Title: At5g06770 Zinc finger CCCH domain-containing protein 52 in Arabidopsis thaliana [Q9FG30]

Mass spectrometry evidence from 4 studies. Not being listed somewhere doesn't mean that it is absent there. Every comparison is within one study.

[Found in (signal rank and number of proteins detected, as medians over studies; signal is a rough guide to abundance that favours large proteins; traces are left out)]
  whole plant; rank 4600 of 10000 (1 study)

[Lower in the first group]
  ciaf1-1 mutant vs wild type Col-0, in leaves of mature rosette of Arabidopsis thaliana: 1.8× (n=2)
  pNHP1 line vs wild type, in leaves of 28-day-old Arabidopsis thaliana plants: quantified only in Wild type (n=3)
  pNHP2 line vs wild type, in leaves of 28-day-old Arabidopsis thaliana plants: quantified only in Wild type (n=3)

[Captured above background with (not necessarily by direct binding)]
  pri-miR159a stem-loop RNA pull-down vs empty beads, in streptavidin bead pull-downs of nucleoplasmic extracts from aerial parts of 14-day-old Arabidopsis thaliana Col-0 plants: quantified only in MIR159a stem-loop (n=4)